# Chaetomium thermophilum CTHT_0020680 – FAD-dependent oxidoreductase 2 FAD-binding domain-containing protein

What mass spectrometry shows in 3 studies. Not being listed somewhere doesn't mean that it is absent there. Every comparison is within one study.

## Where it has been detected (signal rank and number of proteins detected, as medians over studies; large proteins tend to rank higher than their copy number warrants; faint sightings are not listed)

* mycelium	no. 330 of 3700 (1 study)
* cultured cells	no. 1300 of 5000 (1 study)

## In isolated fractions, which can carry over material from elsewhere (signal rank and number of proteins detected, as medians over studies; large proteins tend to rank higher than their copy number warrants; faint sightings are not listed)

* cultured cells, high-molecular-weight SEC fractions	no. 310 of 3000 (1 study)